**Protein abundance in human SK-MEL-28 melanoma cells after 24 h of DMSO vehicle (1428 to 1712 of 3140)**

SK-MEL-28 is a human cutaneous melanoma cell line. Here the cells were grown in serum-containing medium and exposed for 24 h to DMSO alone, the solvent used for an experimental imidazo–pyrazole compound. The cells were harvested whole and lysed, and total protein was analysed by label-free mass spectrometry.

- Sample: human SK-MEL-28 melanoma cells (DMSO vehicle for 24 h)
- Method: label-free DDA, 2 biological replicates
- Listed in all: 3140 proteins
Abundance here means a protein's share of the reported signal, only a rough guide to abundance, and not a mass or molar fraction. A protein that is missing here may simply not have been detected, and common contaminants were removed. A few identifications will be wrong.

ATP synthase F(0) complex subunit k, mitochondrial (ATP5MK): 50 ppm; V-type proton ATPase subunit H (ATP6V1H): 50 ppm; Nucleolar GTP-binding protein 2 (GNL2): 49 ppm; Tubulin alpha-1C chain (TUBA1C): 49 ppm; Runt-related transcription factor 3 (RUNX3): 49 ppm; 7-dehydrocholesterol reductase (DHCR7): 49 ppm; Nck-associated protein 1 (NCKAP1): 49 ppm; Neutral amino acid transporter B(0) (SLC1A5): 49 ppm; Secretory carrier-associated membrane protein 2 (SCAMP2): 49 ppm; Glutathione reductase, mitochondrial (GSR): 49 ppm; SPARC (SPARC): 49 ppm; ATP-binding cassette sub-family E member 1 (ABCE1): 49 ppm; Endoribonuclease LACTB2 (LACTB2): 49 ppm; DNA-directed RNA polymerase I subunit RPA2 (POLR1B): 49 ppm; NADH dehydrogenase [ubiquinone] 1 beta subcomplex subunit 9 (NDUFB9): 49 ppm; GDP-fucose protein O-fucosyltransferase 1 (POFUT1): 49 ppm; Superkiller complex protein 8 (SKIC8): 49 ppm; Proteasome activator complex subunit 1 (PSME1): 49 ppm; NAD(P)H-hydrate epimerase (NAXE): 48 ppm; Histone H3.3 (H3-3A): 48 ppm; Nuclear RNA export factor 1 (NXF1): 48 ppm; Gamma-enolase (ENO2): 48 ppm; Acylglycerol kinase, mitochondrial (AGK): 48 ppm; Histone-arginine methyltransferase CARM1 (CARM1): 48 ppm; DNA polymerase subunit gamma-1 (POLG): 48 ppm; Persulfide dioxygenase ETHE1, mitochondrial (ETHE1): 48 ppm; Large ribosomal subunit protein uL13m (MRPL13): 48 ppm; Coiled-coil domain-containing protein 86 (CCDC86): 48 ppm.
NADH dehydrogenase [ubiquinone] 1 beta subcomplex subunit 11, mitochondrial (NDUFB11): 48 ppm; Nucleolar protein 16 (NOP16): 48 ppm; Protein PRRC1 (PRRC1): 48 ppm; Ragulator complex protein LAMTOR1 (LAMTOR1): 48 ppm; Thioredoxin-like protein 1 (TXNL1): 47 ppm; Aspartate aminotransferase, cytoplasmic (GOT1): 47 ppm; Large ribosomal subunit protein uL4m (MRPL4): 47 ppm; Putative divalent cation/proton antiporter TMEM165 (TMEM165): 47 ppm; Cleavage stimulation factor subunit 2 (CSTF2): 47 ppm; WD repeat-containing protein 46 (WDR46): 47 ppm; Protein disulfide-isomerase A5 (PDIA5): 47 ppm; Aldehyde dehydrogenase 1A1 (ALDH1A1): 47 ppm; Pleiotropic regulator 1 (PLRG1): 47 ppm; DDRGK domain-containing protein 1 (DDRGK1): 47 ppm; SR-related and CTD-associated factor 4 (SCAF4): 47 ppm; Crk-like protein (CRKL): 47 ppm; Short-chain specific acyl-CoA dehydrogenase, mitochondrial (ACADS): 47 ppm; Fatty acyl-CoA reductase 1 (FAR1): 46 ppm; Protein transport protein Sec24C (SEC24C): 46 ppm; Peptidyl-prolyl cis-trans isomerase FKBP9 (FKBP9): 46 ppm; Exosome complex component 10 (EXOSC10): 46 ppm; Probable ATP-dependent RNA helicase DDX47 (DDX47): 46 ppm; MICOS complex subunit MIC26 (APOO): 46 ppm; Thioredoxin reductase 1, cytoplasmic (TXNRD1): 46 ppm; Actin-related protein 2/3 complex subunit 5-like protein (ARPC5L): 45 ppm; Periodic tryptophan protein 2 homolog (PWP2): 45 ppm; Translocation protein SEC63 homolog (SEC63): 45 ppm; Small ribosomal subunit protein mS27 (MRPS27): 45 ppm.
Tubulin--tyrosine ligase-like protein 12 (TTLL12): 45 ppm; Prostaglandin E synthase 2 (PTGES2): 45 ppm; Transmembrane protein 201 (TMEM201): 45 ppm; Metallothionein-2 (MT2A): 45 ppm; Signal recognition particle subunit SRP54 (SRP54): 45 ppm; Short/branched chain specific acyl-CoA dehydrogenase, mitochondrial (ACADSB): 45 ppm; Cytochrome c oxidase assembly protein COX20, mitochondrial (COX20): 44 ppm; Protein FAM210B, mitochondrial (FAM210B): 44 ppm; U6 snRNA-associated Sm-like protein LSm8 (LSM8): 44 ppm; 26S proteasome non-ATPase regulatory subunit 5 (PSMD5): 44 ppm; Eukaryotic translation initiation factor 4E (EIF4E): 44 ppm; Transmembrane 9 superfamily member 3 (TM9SF3): 44 ppm; Prostaglandin F2 receptor negative regulator (PTGFRN): 44 ppm; Plastin-3 (PLS3): 44 ppm; Interferon-inducible double-stranded RNA-dependent protein kinase activator A (PRKRA): 44 ppm; Cyclin-dependent kinase 11A (CDK11A): 44 ppm; Leucine-rich repeat flightless-interacting protein 1 (LRRFIP1): 44 ppm; Phosphatidylinositol transfer protein beta isoform (PITPNB): 44 ppm; Protein CMSS1 (CMSS1): 44 ppm; Small ribosomal subunit protein uS7m (MRPS7): 43 ppm; Mitochondrial import receptor subunit TOM20 homolog (TOMM20): 43 ppm; Endophilin-A2 (SH3GL1): 43 ppm; Integrin alpha-6 (ITGA6): 43 ppm; Small ribosomal subunit protein bS1m (MRPS28): 43 ppm; COP9 signalosome complex subunit 4 (COPS4): 43 ppm; tRNA (guanine(26)-N(2))-dimethyltransferase (TRMT1): 43 ppm; Nucleolysin TIAR (TIAL1): 43 ppm; eIF5-mimic protein 2 (BZW1): 43 ppm.
Ubiquitin carboxyl-terminal hydrolase 7 (USP7): 43 ppm; Vacuole membrane protein 1 (VMP1): 43 ppm; RNA-binding protein RO60 (RO60): 43 ppm; H/ACA ribonucleoprotein complex subunit 1 (GAR1): 42 ppm; Scaffold protein ILK (ILK): 42 ppm; Farnesyl pyrophosphate synthase (FDPS): 42 ppm; Succinate--CoA ligase [ADP-forming] subunit beta, mitochondrial (SUCLA2): 42 ppm; Serine/arginine-rich splicing factor 5 (SRSF5): 42 ppm; Mitochondrial carrier homolog 1 (MTCH1): 42 ppm; Transportin-3 (TNPO3): 42 ppm; ER membrane protein complex subunit 2 (EMC2): 42 ppm; Activator of 90 kDa heat shock protein ATPase homolog 1 (AHSA1): 42 ppm; Dynactin subunit 1 (DCTN1): 42 ppm; Exportin-T (XPOT): 42 ppm; GTPase NRas (NRAS): 42 ppm; Paxillin (PXN): 42 ppm; Nuclear pore complex protein Nup88 (NUP88): 42 ppm; Ras-related protein Rab-13 (RAB13): 42 ppm; Inhibitor of nuclear factor kappa-B kinase-interacting protein (IKBIP): 42 ppm; Calcium-regulated heat-stable protein 1 (CARHSP1): 42 ppm; Small ribosomal subunit protein mS29 (DAP3): 42 ppm; CUGBP Elav-like family member 1 (CELF1): 42 ppm; Uroporphyrinogen decarboxylase (UROD): 42 ppm; DNA-directed RNA polymerases I and III subunit RPAC1 (POLR1C): 42 ppm; Deoxynucleotidyltransferase terminal-interacting protein 2 (DNTTIP2): 42 ppm; NIF3-like protein 1 (NIF3L1): 42 ppm; AP-1 complex subunit mu-1 (AP1M1): 42 ppm; WD repeat-containing protein 82 (WDR82): 41 ppm.
Interleukin-1 receptor accessory protein (IL1RAP): 41 ppm; ATP-dependent RNA helicase DDX42 (DDX42): 41 ppm; Protein LLP homolog (LLPH): 41 ppm; Ribosome-recycling factor, mitochondrial (MRRF): 41 ppm; Transcription factor AP-2-delta (TFAP2D): 41 ppm; Translin-associated protein X (TSNAX): 41 ppm; SURP and G-patch domain-containing protein 2 (SUGP2): 41 ppm; Polyadenylate-binding protein 2 (PABPN1): 41 ppm; Nucleoporin NUP35 (NUP35): 41 ppm; U6 snRNA-associated Sm-like protein LSm4 (LSM4): 41 ppm; TP53-binding protein 1 (TP53BP1): 41 ppm; Pirin (PIR): 41 ppm; TraB domain-containing protein (TRABD): 41 ppm; DNA topoisomerase 2-alpha (TOP2A): 41 ppm; Syntaxin-12 (STX12): 41 ppm; Coatomer subunit epsilon (COPE): 40 ppm; Small ribosomal subunit protein mS23 (MRPS23): 40 ppm; Branched-chain-amino-acid aminotransferase, mitochondrial (BCAT2): 40 ppm; Malonyl-CoA-acyl carrier protein transacylase, mitochondrial (MCAT): 40 ppm; Regulator of G-protein signaling 10 (RGS10): 40 ppm; U6 snRNA-associated Sm-like protein LSm2 (LSM2): 40 ppm; NADH dehydrogenase [ubiquinone] iron-sulfur protein 6, mitochondrial (NDUFS6): 40 ppm; Acyl-coenzyme A thioesterase 2, mitochondrial (ACOT2): 40 ppm; N-acetylglucosamine-1-phosphotransferase subunits alpha/beta (GNPTAB): 40 ppm; Translation initiation factor eIF2B subunit delta (EIF2B4): 40 ppm; Catenin beta-1 (CTNNB1): 40 ppm; Membrane-bound acylglycerophosphatidylinositol O-acyltransferase MBOAT7 (MBOAT7): 40 ppm; Protein diaphanous homolog 1 (DIAPH1): 40 ppm.
Importin subunit alpha-5 (KPNA1): 40 ppm; RNA-binding protein 12 (RBM12): 40 ppm; Ras-related protein Rab-18 (RAB18): 40 ppm; Sister chromatid cohesion protein PDS5 homolog A (PDS5A): 39 ppm; Ribosomal protein eS27-like (RPS27L): 39 ppm; Zinc finger protein-like 1 (ZFPL1): 39 ppm; Acylamino-acid-releasing enzyme (APEH): 39 ppm; Scavenger receptor class B member 1 (SCARB1): 39 ppm; Ubiquitin carboxyl-terminal hydrolase isozyme L5 (UCHL5): 39 ppm; Protein YIPF5 (YIPF5): 39 ppm; Protein YIPF3 (YIPF3): 39 ppm; Protein YIF1B (YIF1B): 39 ppm; Catenin delta-1 (CTNND1): 39 ppm; H/ACA ribonucleoprotein complex subunit 3 (NOP10): 39 ppm; Beta-catenin-like protein 1 (CTNNBL1): 39 ppm; Aminoacyl tRNA synthase complex-interacting multifunctional protein 2 (AIMP2): 39 ppm; RRP15-like protein (RRP15): 39 ppm; Probable serine carboxypeptidase CPVL (CPVL): 39 ppm; Sterol O-acyltransferase 1 (SOAT1): 39 ppm; 5'-nucleotidase domain-containing protein 3 (NT5DC3): 39 ppm; ADP-ribosylation factor-like protein 3 (ARL3): 39 ppm; Mitochondrial glutamate carrier 1 (SLC25A22): 39 ppm; Cysteine--tRNA ligase, cytoplasmic (CARS1): 39 ppm; Heat shock protein beta-1 (HSPB1): 39 ppm; Small ribosomal subunit protein mS39 (PTCD3): 38 ppm; Nucleobindin-2 (NUCB2): 38 ppm; Protein SCO2 homolog, mitochondrial (SCO2): 38 ppm; 28 kDa heat- and acid-stable phosphoprotein (PDAP1): 38 ppm.
Nuclear pore complex protein Nup133 (NUP133): 38 ppm; cAMP-dependent protein kinase catalytic subunit beta (PRKACB): 38 ppm; 3-beta-hydroxysteroid-Delta(8),Delta(7)-isomerase (EBP): 38 ppm; V-type proton ATPase subunit D (ATP6V1D): 38 ppm; Transcription elongation factor SPT6 (SUPT6H): 38 ppm; Chitobiosyldiphosphodolichol beta-mannosyltransferase (ALG1): 38 ppm; NADH dehydrogenase [ubiquinone] 1 alpha subcomplex subunit 6 (NDUFA6): 38 ppm; Eukaryotic translation elongation factor 1 epsilon-1 (EEF1E1): 38 ppm; Coronin-1B (CORO1B): 38 ppm; Small glutamine-rich tetratricopeptide repeat-containing protein alpha (SGTA): 38 ppm; Deoxyribonuclease-2-alpha (DNASE2): 38 ppm; Oligoribonuclease, mitochondrial (REXO2): 38 ppm; Aspartate--tRNA ligase, mitochondrial (DARS2): 38 ppm; CCHC-type zinc finger nucleic acid binding protein (CNBP): 38 ppm; Myotrophin (MTPN): 38 ppm; Delta(24)-sterol reductase (DHCR24): 38 ppm; Regulation of nuclear pre-mRNA domain-containing protein 1B (RPRD1B): 38 ppm; Alanine--tRNA ligase, mitochondrial (AARS2): 38 ppm; Procollagen-lysine,2-oxoglutarate 5-dioxygenase 2 (PLOD2): 38 ppm; Eukaryotic translation initiation factor 3 subunit J (EIF3J): 37 ppm; Pyridoxal-dependent decarboxylase domain-containing protein 1 (PDXDC1): 37 ppm; Leupaxin (LPXN): 37 ppm; DNA-directed RNA polymerase II subunit RPB2 (POLR2B): 37 ppm; AMP deaminase 2 (AMPD2): 37 ppm; Calpastatin (CAST): 37 ppm; Very long chain fatty acid elongase 1 (ELOVL1): 37 ppm; Delta(14)-sterol reductase LBR (LBR): 37 ppm; Ubiquitin-conjugating enzyme E2 variant 2 (UBE2V2): 37 ppm.
Beta-galactosidase (GLB1): 37 ppm; Small nuclear ribonucleoprotein F (SNRPF): 37 ppm; Transmembrane 9 superfamily member 4 (TM9SF4): 37 ppm; Mitochondrial genome maintenance exonuclease 1 (MGME1): 37 ppm; WD40 repeat-containing protein SMU1 (SMU1): 37 ppm; SAFB-like transcription modulator (SLTM): 36 ppm; Eukaryotic initiation factor 4A-II (EIF4A2): 36 ppm; Splicing factor 3B subunit 5 (SF3B5): 36 ppm; Nuclear protein localization protein 4 homolog (NPLOC4): 36 ppm; Polymerase delta-interacting protein 2 (POLDIP2): 36 ppm; Cytosolic Fe-S cluster assembly factor NUBP1 (NUBP1): 36 ppm; Guanine nucleotide-binding protein subunit alpha-11 (GNA11): 36 ppm; Polynucleotide 5'-hydroxyl-kinase NOL9 (NOL9): 36 ppm; Clustered mitochondria protein homolog (CLUH): 36 ppm; Protein SCO1 homolog, mitochondrial (SCO1): 36 ppm; RNA-binding protein 25 (RBM25): 36 ppm; BAG family molecular chaperone regulator 3 (BAG3): 36 ppm; Protein S100-B (S100B): 36 ppm; Acyl-coenzyme A thioesterase 13 (ACOT13): 36 ppm; Ribosome biogenesis protein NOP53 (NOP53): 36 ppm; Extended synaptotagmin-2 (ESYT2): 36 ppm; WD repeat-containing protein 18 (WDR18): 36 ppm; ATP-binding cassette sub-family F member 1 (ABCF1): 36 ppm; Protein NipSnap homolog 2 (NIPSNAP2): 36 ppm; C-terminal-binding protein 1 (CTBP1): 35 ppm; Dynamin-2 (DNM2): 35 ppm; Symplekin (SYMPK): 35 ppm; DNA-directed RNA polymerases I, II, and III subunit RPABC3 (POLR2H): 35 ppm.
Large ribosomal subunit protein mL44 (MRPL44): 35 ppm; N-acylneuraminate cytidylyltransferase (CMAS): 35 ppm; Testis-expressed protein 264 (TEX264): 35 ppm; Protein SGT1 homolog (SUGT1): 35 ppm; AP-2 complex subunit sigma (AP2S1): 35 ppm; Replication protein A 32 kDa subunit (RPA2): 35 ppm; RNA-binding protein PNO1 (PNO1): 35 ppm; SLC35A4 upstream open reading frame protein (SLC35A4): 35 ppm; Asparaginyl-tRNA synthetase (NARS2): 35 ppm; Cytochrome P450 20A1 (CYP20A1): 35 ppm; Thioredoxin-related transmembrane protein 2 (TMX2): 35 ppm; Mammalian ependymin-related protein 1 (EPDR1): 35 ppm; CD81 antigen (CD81): 35 ppm; Carbonyl reductase [NADPH] 3 (CBR3): 34 ppm; NFU1 iron-sulfur cluster scaffold homolog, mitochondrial (NFU1): 34 ppm; CD9 antigen (CD9): 34 ppm; Mitochondrial import inner membrane translocase subunit TIM16 (PAM16): 34 ppm; General transcription factor 3C polypeptide 5 (GTF3C5): 34 ppm; Mitochondrial intermediate peptidase (MIPEP): 34 ppm; Latexin (LXN): 34 ppm; Nuclear pore complex protein Nup160 (NUP160): 34 ppm; Acyl-coenzyme A diphosphatase NUDT19 (NUDT19): 34 ppm; SNW domain-containing protein 1 (SNW1): 34 ppm; MICOS complex subunit MIC10 (MICOS10): 34 ppm; NADH dehydrogenase [ubiquinone] iron-sulfur protein 8, mitochondrial (NDUFS8): 34 ppm; Polyglutamine-binding protein 1 (PQBP1): 34 ppm; Vacuolar protein sorting-associated protein 26A (VPS26A): 34 ppm; Nucleolar complex protein 4 homolog (NOC4L): 33 ppm.
Switch-associated protein 70 (SWAP70): 33 ppm; Dehydrogenase/reductase SDR family member 4 (DHRS4): 33 ppm; DCN1-like protein 5 (DCUN1D5): 33 ppm; Testis-expressed protein 10 (TEX10): 33 ppm; Cell division cycle and apoptosis regulator protein 1 (CCAR1): 33 ppm; ADP-ribosylation factor GTPase-activating protein 1 (ARFGAP1): 33 ppm; Lysosomal alpha-mannosidase (MAN2B1): 33 ppm; RNA-binding protein 3 (RBM3): 33 ppm; Arylsulfatase A (ARSA): 33 ppm; NADH dehydrogenase [ubiquinone] 1 subunit C2 (NDUFC2): 33 ppm; Replication factor C subunit 2 (RFC2): 33 ppm; B-cell receptor-associated protein 29 (BCAP29): 33 ppm; DNA-directed RNA polymerases I, II, and III subunit RPABC5 (POLR2L): 33 ppm; H/ACA ribonucleoprotein complex subunit 2 (NHP2): 32 ppm; Flavin reductase (NADPH) (BLVRB): 32 ppm; Isochorismatase domain-containing protein 1 (ISOC1): 32 ppm; Proteasome adapter and scaffold protein ECM29 (ECPAS): 32 ppm; Ataxin-2-like protein (ATXN2L): 32 ppm; Ubiquitin recognition factor in ER-associated degradation protein 1 (UFD1): 32 ppm; NADH dehydrogenase [ubiquinone] iron-sulfur protein 4, mitochondrial (NDUFS4): 32 ppm; Cleavage stimulation factor subunit 1 (CSTF1): 32 ppm; Small ribosomal subunit protein uS5m (MRPS5): 32 ppm; Spliceosome-associated protein CWC15 homolog (CWC15): 32 ppm; Zinc finger CCCH domain-containing protein 11A (ZC3H11A): 32 ppm; S-formylglutathione hydrolase (ESD): 32 ppm; Serpin B6 (SERPINB6): 32 ppm; PAX3- and PAX7-binding protein 1 (PAXBP1): 32 ppm; Large ribosomal subunit protein uL1m (MRPL1): 32 ppm.
GMP reductase 1 (GMPR): 32 ppm; COP9 signalosome complex subunit 1 (GPS1): 32 ppm; Collagen triple helix repeat-containing protein 1 (CTHRC1): 32 ppm; AP-3 complex subunit mu-1 (AP3M1): 31 ppm; Zinc transporter SLC39A7 (SLC39A7): 31 ppm.